# Oryctolagus cuniculus ANXA4 – Annexin

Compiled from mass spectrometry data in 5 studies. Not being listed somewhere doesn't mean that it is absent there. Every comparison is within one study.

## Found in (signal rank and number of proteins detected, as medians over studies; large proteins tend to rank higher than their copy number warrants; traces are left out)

* liver — rank 240 of 800 (3 studies, 230 to 680)
* seminal plasma — rank 270 of 390 (1 study)
* heart left ventricle — rank 1200 of 4300 (1 study)